# KALRN – Non-specific serine/threonine protein kinase, Gallus gallus

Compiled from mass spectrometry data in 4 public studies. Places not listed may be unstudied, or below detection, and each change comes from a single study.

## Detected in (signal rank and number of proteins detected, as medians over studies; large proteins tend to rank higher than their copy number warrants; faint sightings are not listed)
- brain: rank 2400 of 6300 (1 study)
- liver: rank 3000 of 5300 (1 study)
- chondrogenic micromass culture: rank 3900 of 5900 (1 study)

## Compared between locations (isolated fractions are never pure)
- Gallus gallus embryo cells; migrasomes (collagen) vs cell body: 1.8× higher (n=3)